# Acsl6 (Long-chain-fatty-acid--CoA ligase 6), Mus musculus [Q91WC3]

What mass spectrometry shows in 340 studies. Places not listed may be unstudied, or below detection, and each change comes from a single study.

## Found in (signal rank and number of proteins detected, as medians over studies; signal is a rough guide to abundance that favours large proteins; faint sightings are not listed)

subcutaneous adipose tissue — rank 78 of 8700 (1 study)
adipose tissue — rank 85 of 6500 (1 study)
gonadal white adipocytes — rank 170 of 7600 (1 study)
brown adipose tissue — rank 180 of 6000 (5 studies, 160 to 810)
thalamus — rank 260 of 5200 (2 studies, 230 to 280)
mixed forebrain culture — rank 250 of 3300 (1 study)
epididymal white adipose tissue — rank 360 of 6700 (2 studies, 320 to 390)
neural retina — rank 350 of 6200 (2 studies, 150 to 540)
ventral tegmental area — rank 260 of 3200 (1 study)
hippocampal slice culture — rank 220 of 1800 (1 study)
prefrontal cortex — rank 440 of 5600 (4 studies, 280 to 750)
cerebral cortex — rank 440 of 4500 (15 studies, middle half 330 to 600)
brain — rank 460 of 4700 (42 studies, middle half 320 to 750)
forebrain — rank 510 of 4700 (2 studies, 210 to 800)
hippocampal neurons — rank 670 of 7300 (2 studies, 660 to 690)
medial forebrain bundle — rank 300 of 1500 (1 study)
brain endothelial cells — rank 520 of 4300 (5 studies, 360 to 1000)
cortico-hippocampal neurons — rank 490 of 3800 (1 study)
spinal cord — rank 470 of 3300 (6 studies, 200 to 1000)
right ventricle — rank 590 of 4900 (3 studies, 250 to 2300)
retina — rank 460 of 3000 (16 studies, middle half 200 to 720)
brainstem — rank 590 of 5000 (2 studies, 240 to 940)
ventral mesencephalon — rank 320 of 1500 (1 study)
astrocytes — rank 710 of 6800 (2 studies, 230 to 1200)
corpus callosum — rank 630 of 5100 (2 studies, 320 to 930)
suprachiasmatic nucleus — rank 350 of 1500 (1 study)
cortex — rank 470 of 2500 (5 studies, 260 to 1100)
hypothalamus — rank 600 of 3900 (9 studies, middle half 540 to 1100)
hippocampus — rank 610 of 4100 (46 studies, middle half 400 to 860)
cerebellum — rank 570 of 3500 (12 studies, middle half 420 to 800)
rod photoreceptors — rank 330 of 1100 (1 study)
striatum — rank 730 of 5100 (9 studies, middle half 650 to 1000)
Purkinje cells — rank 530 of 2600 (1 study)
primary hepatocytes — rank 740 of 4900 (2 studies, 380 to 1100)
hippocampal graft (Homo sapiens with Mus musculus) — rank 940 of 7600 (1 study)
caudate putamen — rank 420 of 1500 (1 study)
heart — rank 760 of 4700 (15 studies, middle half 470 to 1700)
cortical astrocytes — rank 900 of 6500 (1 study)
medial prefrontal cortex — rank 550 of 2400 (1 study)
round spermatids — rank 890 of 6100 (2 studies, 640 to 1100)
motor cortex — rank 570 of 2100 (1 study)
tibialis anterior muscle — rank 560 of 2000 (3 studies, 340 to 940)
quadriceps muscle — rank 840 of 4200 (2 studies, 650 to 1000)
cone photoreceptors — rank 450 of 1100 (1 study)
thoracic aorta — rank 1200 of 7900 (1 study)
olfactory bulb — rank 880 of 3600 (3 studies, 220 to 1000)
dorsal root ganglion — rank 1300 of 7900 (3 studies, 300 to 1500)
nucleus accumbens — rank 610 of 1700 (4 studies, 450 to 800)
cerebral microvessels — rank 710 of 2300 (1 study)
midbrain — rank 1100 of 5100 (1 study)
cortical GFP-negative cells — rank 980 of 3900 (2 studies, 720 to 1200)
cardiomyocytes — rank 1200 of 5800 (2 studies, 580 to 1900)
forebrain excitatory neurons — rank 1200 of 4700 (1 study)
circle of Willis — rank 1100 of 4000 (1 study)
tendon — rank 1000 of 3600 (1 study)
cultured hippocampal neurons — rank 1200 of 4400 (1 study)
primary neurons — rank 1700 of 9200 (1 study)
kidney — rank 1500 of 7300 (6 studies, 560 to 3100)
frontal cortex — rank 1200 of 4200 (3 studies, 800 to 1300)
left ventricle — rank 1300 of 4900 (4 studies, 270 to 2700)
hippocampal CA pyramidal cell layer — rank 1100 of 3800 (1 study)
testis — rank 1400 of 5500 (8 studies, middle half 1000 to 1800)
right atrium — rank 1400 of 5500 (2 studies, 550 to 2300)
soleus muscle — rank 1400 of 4800 (5 studies, 340 to 2300)
cortical cultures — rank 1300 of 4200 (1 study)
NSC-34 cells — rank 1600 of 6300 (1 study)
gastrocnemius muscle — rank 1200 of 3400 (5 studies, 400 to 2400)
dentate gyrus — rank 1300 of 3800 (2 studies, 960 to 1600)
sperm — rank 1400 of 4200 (3 studies, 990 to 1800)
skeletal muscle — rank 1300 of 3500 (10 studies, middle half 560 to 1900)
intestine — rank 2100 of 8000 (1 study)
cortical neurons — rank 1700 of 4900 (7 studies, 820 to 2200)
Hepa 1-6 cells — rank 2100 of 7800 (1 study)
left atrium — rank 1800 of 5300 (2 studies, 730 to 2900)
dentate gyrus granule cell layer — rank 1500 of 3700 (1 study)
cortical neurons (Mus musculus with West Nile virus) — rank 1800 of 4800 (1 study)
cortical cultures (Mus musculus with Human alphaherpesvirus 1) — rank 1600 of 4100 (1 study)
heart left ventricle — rank 1800 of 4600 (4 studies, 1300 to 2300)
pancreas — rank 2400 of 7900 (1 study)
rectus femoris muscle — rank 1400 of 2700 (1 study)
pelvis — rank 2200 of 6100 (1 study)
Neuro-2a cells — rank 2400 of 7200 (2 studies, 2300 to 2500)
inhibitory forebrain neurons — rank 1800 of 3800 (1 study)
MIN6 cells — rank 2700 of 8300 (1 study)
muscle-tendon junction — rank 1900 of 3400 (1 study)
spleen — rank 3000 of 8300 (5 studies, 1700 to 3800)
N9 microglia — rank 2600 of 6300 (1 study)
calvaria — rank 2200 of 4600 (1 study)
kidney glomerulus — rank 3100 of 8800 (1 study)
sciatic nerve — rank 2900 of 7000 (3 studies, 1900 to 3200)
muscle stem cells — rank 2900 of 6900 (1 study)
forearm bone — rank 2900 of 6400 (1 study)
muscle — rank 2100 of 3500 (1 study)
stomach — rank 3300 of 8000 (2 studies, 3100 to 3500)
microglia — rank 2900 of 6100 (8 studies, middle half 2200 to 3300)
LLC cells — rank 2800 of 5500 (1 study)
spinal cord stem cell cultures — rank 2700 of 4900 (1 study)
femur — rank 3100 of 6200 (1 study)
colon — rank 3100 of 6100 (2 studies, 2300 to 3900)
ovary — rank 3600 of 7900 (1 study)
diaphragm — rank 3300 of 6100 (1 study)
small intestine — rank 3500 of 6900 (1 study)
spinal cord macrophages — rank 3900 of 8400 (1 study)
embryo head — rank 3800 of 7400 (1 study)
ML-1 cells — rank 4300 of 7000 (1 study)
IMG microglial cells — rank 5100 of 8100 (1 study)
CD8+ T cells — rank 4700 of 6800 (1 study)

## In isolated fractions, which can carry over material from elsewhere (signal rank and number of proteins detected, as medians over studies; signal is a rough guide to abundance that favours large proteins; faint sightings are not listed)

hippocampus, autophagic vesicles — rank 36 of 1800 (1 study)
forebrain, integral membranes — rank 61 of 1900 (1 study)
gonadal white adipocytes, culture medium — rank 140 of 6900 (1 study)
brain, membranes — rank 130 of 3900 (3 studies, 100 to 430)
retina, membranes — rank 120 of 2600 (2 studies, 100 to 140)
retina outer nuclear layer, outer nuclear layer — rank 170 of 3200 (1 study)
brain, synaptic vesicles — rank 170 of 3100 (1 study)
retina photoreceptor segments, photoreceptor segments — rank 200 of 3000 (1 study)
hippocampus, FACS-sorted mossy fiber synaptosomes — rank 200 of 2400 (1 study)
brain, synaptoneurosomes — rank 270 of 4300 (1 study)
cerebral cortex, synaptoneurosomes — rank 310 of 5500 (2 studies, 270 to 350)
cerebral cortex, synaptosomes — rank 360 of 6400 (2 studies, 200 to 510)
prefrontal cortex, synaptic membranes — rank 320 of 3100 (1 study)
cerebral cortex, synaptic membranes — rank 200 of 1100 (1 study)
striatum, synaptic membranes — rank 320 of 2700 (2 studies, 290 to 360)
skeletal muscle, soluble fraction — rank 350 of 3100 (1 study)
inferior colliculus, synaptosome-enriched P2 fraction — rank 440 of 4700 (1 study)
striatum, synaptosomes — rank 590 of 7800 (1 study)
brain, mitochondria — rank 330 of 2400 (3 studies, 200 to 330)
cerebellum, synaptic membranes — rank 370 of 3000 (1 study)
skeletal muscle, integral membranes — rank 230 of 1100 (1 study)
cortical neurons, membranes — rank 300 of 1900 (1 study)
spinal cord, insoluble fraction — rank 430 of 3800 (1 study)
synaptosomes — rank 330 of 2300 (2 studies, 310 to 360)
gastrocnemius muscle, soluble fraction — rank 470 of 4300 (1 study)
brain, synaptosomes — rank 320 of 1800 (1 study)
brain, extracellular vesicles — rank 490 of 3700 (1 study)
hippocampus, synaptosomes — rank 510 of 3900 (6 studies, 260 to 780)
striatum, synaptic mitochondria — rank 280 of 1000 (1 study)
liver, mitochondria — rank 440 of 2600 (2 studies, 210 to 680)
hippocampus, synaptic membranes — rank 480 of 2900 (1 study)
heart, mitochondria — rank 500 of 3000 (1 study)
striatum synaptosomes, synaptosomes — rank 460 of 2500 (1 study)
hippocampus, P2 membrane fraction — rank 530 of 2900 (1 study)
brain, myelin — rank 420 of 1600 (1 study)
frontal cortex, synaptosomes — rank 600 of 2800 (1 study)
brain and spinal cord, myelin — rank 770 of 4400 (1 study)
heart, membranes — rank 840 of 4900 (1 study)
mesothelial cells, membranes — rank 980 of 6000 (1 study)
cerebral cortex, cytosol — rank 1200 of 8200 (1 study)
hippocampus, cytosol — rank 1400 of 7800 (1 study)
brain microvessels, microvascular fragments — rank 1700 of 9100 (1 study)
small intestinal epithelial cells, membranes — rank 1400 of 6400 (1 study)
cortical neuron soma, soma — rank 1500 of 5800 (1 study)
liver, nuclear extract — rank 1700 of 6500 (1 study)

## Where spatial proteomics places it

endoplasmic reticulum-golgi intermediate compartment and cis-golgi — cortical neurons

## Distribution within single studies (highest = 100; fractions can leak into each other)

cerebellum 100, telencephalon 46, heart 20, skeletal muscle 18, down to liver 12
brain 100, liver 31, kidney 17
tendon 100, skeletal muscle 37, muscle-tendon junction 27
microglia 100, cultured microglia 1
brain 100, liver 22, kidney 15
liver 100, brain 43, kidney 19, skeletal muscle 6, down to stomach 2
dorsal spinal cord 100, paw skin 31, dorsal root ganglion 29, sciatic nerve 12

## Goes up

brain of C57BL/6J mice; 4 weeks vs 1 week of age: 2.9× (n=9)
primary CD4+ T cells from mice transduced with an empty vector; CD3/CD28 activation for 48 h vs non-stimulated, empty vector: 2× (n=4)
CD8+ T cells from wild-type mice; CD3/CD28 stimulation for 48 h vs not stimulated, Foxk1 knockout: quantified only in KO 48 h (n=4)
mouse embryonic stem cell-derived gastruloids; 96 h vs 0 h: quantified only in 96 h (n=3)
mouse embryonic stem cell-derived gastruloids; 120 h vs 0 h: quantified only in 120 h (n=3)
immortalized adult-derived mouse microglial (IMG) cells; LPS (24 h) vs untreated, in wild type cells: 2× (n=3)
kidney of C57BL/6J mice; 4 weeks vs 1 week of age: 2.3× (n=10)
left atrium of male C57BL/6J mice; old (20 months) vs young (3 months): 1.7× (n=5)
Lin-negative leukemia stem cells sorted from spleens of leukemic mice; Slc6a6 (TauT) knockout vs wild type: 2.8× (n=5)
liver tissue of adult male C57BL/6N mice on a high-fat diet; IMT vs vehicle, both on a high-fat diet: 2× (n=3)
CD11b-positive microglia isolated from cerebrum of mice; APP NL-G-F knock-in vs wild type, 12 months old: 1.6× (n=3)
pancreatic islets of female mice; beta-cell Vps41 knockout vs floxed control: 2× (n=3)
YFP-high sorted Purkinje neurons of mice; Mfn2 knockout vs control, at 8 weeks: 1.5× (n=3)
sorted male germ cells from mouse testis; zygotene vs leptotene spermatocytes: 8.9× (n=3)
sorted male germ cells from mouse testis; early pachytene vs zygotene spermatocytes: 2.7× (n=3)
synaptic membrane fraction from striatum of mice; glutamatergic neuron-specific Fbxo7 knockout vs wild type: 1.6× (n=3)
subcutaneous white adipose tissue of male C57BL/6J mice; cold (5 °C) vs thermoneutral (30 °C), 3 weeks: 1.9× (n=5)
ventricular septum of male C57BL/6J mice; old (20 months) vs young (3 months): 1.7× (n=5)

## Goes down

primary CD4+ T cells from mice transduced with a Foxk1 vector vs primary CD4+ T cells from mice transduced with an empty vector; FOXK1 overexpression vs empty vector, both activated with CD3/CD28 for 48 h: 1.7× (n=4)
medium conditioned for 24 h by gonadal white adipose tissue adipocytes from high-fat-diet-fed mice; medium from Atg7 knockout adipocytes vs medium from wild type adipocytes, both on high-fat diet: 3× (n=4)
ultrapure mitochondria isolated from hearts of 11-week-old mice; Ssbp1 knockout vs control: 4.7× (n=5)
heart tissue of mice; heterozygous Chchd10 mutant knock-in vs wild type: 2× (n=4)
kidney of mice with hepatocyte-specific Uox deletion and control mice; liver-specific Uox knockout vs control: 1.6× (n=6)
livers of adult female mice after 24 h fasting; hepatocyte Tsc1 knockout with RagA GTP vs wild type: 2.3× (n=4)
liver of adult male CD2F1 mice; C26 tumour-bearing cachexia vs PBS control, both vehicle-treated: 2.7× (n=4)
retinas of young adult C57BL/6J mice raised in the dark until P28 then in cyclic light; rd10 retinal degeneration vs wild type: 1.7× (n=6)
right ventricle of mice; Pkp2 conditional knockout vs control: 1.5× (n=5)
spleen of C57BL/6J mice; 4 weeks vs 1 week of age: 1.5× (n=10)
spleen of C57BL/6J mice; 8 weeks vs 4 weeks of age: 3.8× (n=10)
testis of 11-month-old male mice; human aromatase overexpression (AROM+) vs wild type: 3.2× (n=3)
testes of adult mice; Mov10l1 conditional knockout vs littermate control: 1.7× (n=5)
testis of six-week-old male C57 mice; NHWD870 (4 mg/kg, 3 weeks) vs untreated: 2.1× (n=3)

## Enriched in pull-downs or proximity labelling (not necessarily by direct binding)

streptavidin pull-downs of biotinylated proteins from isolated cortical blood vessels of adult mice with astrocyte-specific AAV expression; astrocyte TurboID endfoot pull-down vs tdTomato control pull-down, both PBS-injected: 2.6× (n=3)
streptavidin pull-downs of biotinylated proteins from isolated cortical blood vessels of adult mice with astrocyte-specific AAV expression; astrocyte TurboID endfoot pull-down vs tdTomato control pull-down, both LPS-injected: 4.6× (n=3)

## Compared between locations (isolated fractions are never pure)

Mus musculus; brain capillary fraction vs whole brain lysate: 3.3× lower (n=4)
Mus musculus; cerebellum vs frontal cortex: 1.5× higher (n=8)
Mus musculus; GFP-positive interneurons vs GFP-negative cells, both from sham mice: 5.6× lower (n=6)
Mus musculus; dorsal spinal cord vs dorsal root ganglia: 3.5× higher (n=6)
Mus musculus; kidney vs brain: 5.9× lower (n=2)
Mus musculus; kidney vs brain: 6.6× lower (n=2)
Mus musculus nuclear extract; kidney vs liver, ZT4: 6.7× lower (n=3)
Mus musculus nuclear extract; kidney vs liver, ZT7: 3.3× lower (n=3)
Mus musculus; liver vs brain: 3.2× lower (n=2)
Mus musculus; liver vs brain: 4.6× lower (n=2)
Mus musculus nuclear extract; lung vs liver, ZT7: 7.8× lower (n=3)
Mus musculus; telencephalon vs cerebellum: 2.2× lower (n=4)
soleus muscle of mice, dissected into parts; tendon vs central muscle: 3.2× higher (n=4)
soleus muscle of mice, dissected into parts; tendon vs muscle-tendon junction: 3.2× higher (n=4)